# Saccharomyces cerevisiae CAF4 (CCR4-associated factor 4)

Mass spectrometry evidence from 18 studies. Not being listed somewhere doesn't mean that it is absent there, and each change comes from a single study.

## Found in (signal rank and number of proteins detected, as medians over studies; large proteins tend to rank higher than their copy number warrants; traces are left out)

- cultured cells  rank 2400 of 3900 (9 studies, middle half 2200 to 2500)

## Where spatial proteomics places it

- mitochondrion  yeast cells

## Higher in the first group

- 2 h recovery vs YPE growth, wild type — Saccharomyces cerevisiae cells — 1.5x (n=3)

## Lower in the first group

- tunicamycin (4 h) vs untreated — wild-type Saccharomyces cerevisiae cells grown in SCD medium — 1.5x (n=4)
- desiccated and rehydrated soluble fraction vs total lysate — clarified lysate of Saccharomyces cerevisiae BY4742 cells from log-phase culture — 1.8x (n=3)
- 37 °C vs 23 °C in wild type — mitochondria isolated from Saccharomyces cerevisiae YPH499 cells — 1.5x (n=4)

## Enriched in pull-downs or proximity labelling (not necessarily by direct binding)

- Mcm4-GFP pull-down vs untagged control, both untreated — GFP-trap pull-downs from Saccharomyces cerevisiae W303 cells — 15x (n=4)
- Pex3-TurboID pull-down vs control without TurboID, both with 100 µM biotin for 3 h — streptavidin pull-downs from Saccharomyces cerevisiae cells overexpressing Pex3 under the TEF1 promoter, grown in YPAD with biotin — quantified only in Pex3-TurboID (n=3)
- intermembrane space APEX vs no APEX, wild type — streptavidin pull-downs of biotinylated proteins from isolated mitochondria of Saccharomyces cerevisiae — quantified only in WT IMS-APEX (n=4)

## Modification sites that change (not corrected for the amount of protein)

- S403 phosphorylation (P36130): rim15 deletion vs wild type, both treated with rapamycin for 1 h — Saccharomyces cerevisiae cells grown in synthetic dextrose complete medium — 2.2x higher (n=3)
- S403 phosphorylation (P36130): 8 days of starvation vs exponential growth, both untreated — Saccharomyces cerevisiae cells grown in SD medium — quantified only in day 8 untreated (n=3)
- T134 phosphorylation (P36130): rapamycin for 1 h vs untreated, in npr1 deletion cells — Saccharomyces cerevisiae cells grown in synthetic dextrose complete medium — 1.7x higher (n=3)
- T134 phosphorylation (P36130): nitrogen starvation vs exponential growth, wild type — Saccharomyces cerevisiae wild-type cells grown in synthetic dextrose complete medium — 2.3x lower (n=6)